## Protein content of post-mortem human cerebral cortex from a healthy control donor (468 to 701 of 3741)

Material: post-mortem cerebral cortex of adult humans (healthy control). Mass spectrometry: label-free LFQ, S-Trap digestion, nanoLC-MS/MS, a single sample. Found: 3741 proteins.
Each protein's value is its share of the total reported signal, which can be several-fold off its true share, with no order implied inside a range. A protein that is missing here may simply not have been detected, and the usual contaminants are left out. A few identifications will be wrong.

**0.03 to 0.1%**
ADD3
AHCYL1
ALDH1A1
ANK3
AP3D1
APOE
ATP5MK
ATP5PF
ATP6V1F
BAIAP2
BSG
CADM4
CAP1
CCT4
CDC42
CNRIP1
CNTNAP2
CPLX2
CSTB
CTSB
CYFIP2
DARS1
DNAJC6
DSTN
EZR
FARSB
FLNA
FLOT1
FLOT2
GLO1
GNAI1
GSR
HBD
HNRNPM
HPRT1
HSPA2
HSPA4L
HSPA6/HSPA7
IMPA1
KNDC1
NCL
NDRG2
NDUFA6
NDUFS5
NDUFS7
P4HB
PCCA
PHYHIPL
PPIB
PRKAR2B
PSAP
RHOB
RPL6
RUFY3
SELENBP1
SEPTIN2
SFPQ
SGIP1
SH3GLB2
SLC12A2
SOD1
SRI
SV2B
SYNPO
TUBB8
UGP2
USP14
VAPB
YWHAQ

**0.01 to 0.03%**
AAK1
ABR
ACADVL
ACLY
ACSL6
ACTN2
ACTR3
ACYP2
AFG3L2
AIFM1
AP3B2
APMAP
ARHGEF2
ARPC1A
ARPC4
ASRGL1
ATIC
ATP2B3
ATP5MF
ATP5MJ
ATP6V1G2
BCAP31
BCAS1
CA1
CA4
CACYBP
CAMK2G
CAPN1
CD99L2
CHL1
CKAP5
CLASP2
COX7A2L
CRAT
CRIP2
CRYZ
CST3
CTTN
DDB1
DDX1
DECR1
DHX9
DLG2
DST
DYNC1LI2
DYNLL2
EEA1
EEF1A2
EHD3
EIF5A/EIF5AL1/EIF5A2
ELOB
EPB41L2
EPHX1
EPN1
EPRS1
FHL1
FKBP3
GARS1
GNAQ
GNB2
GNB5
GPM6B
GRHPR
H2BC13/H2BC14/H2BC15/…
HAPLN1
HEPACAM
HINT1
HNRNPC/HNRNPCL4/HNRNPCL1/…
HNRNPD
HNRNPU
HPCAL1
HSPG2
IARS2
ICAM5
IDH3G
IGHG1
ILF3
IQSEC1
ITPR1
KIF21A
KPNB1
LAP3
LRP1
MAOA
MAP2K4
MAP4
MAPK3
ME3
MECP2
MGST3
MTCH1
MTCL3
MTPN
MYO18A
NCALD
NCEH1
NDRG3
NDUFA8
NDUFB11
NDUFB9
NDUFC2/NDUFC2-KCTD14
NDUFS3
NDUFS8
NDUFV2
NIPSNAP1
NRGN
NSFL1C
OGDHL
OGT
PADI2
PCLO
PCYOX1
PDE2A
PDHX
PEA15
PFN1
PFN2
PHYHIP
PITHD1
PITPNA
PLXNA4
PPA1
PPT1
PRKCB
PRKCSH
PRKDC
PSMA7
PSMD2
PTPA
PURA
RAB2A
RAB3D
RACK1
RALA
ROCK2
RPL10A
RPL4
RPLP2
RPS3
RPS9
RTCB
SAMM50
SARS1
SCAI
SCCPDH
SEPTIN4
SEPTIN6
SLC4A4
SLC6A17
SRCIN1
SSBP1
STRAP
SUCLG1
SYNPR
TBCA
TIMM44
TPM4
TPP1
TPT1
TRAP1
TUBA8
TUBB
TWF2
VCL
YARS1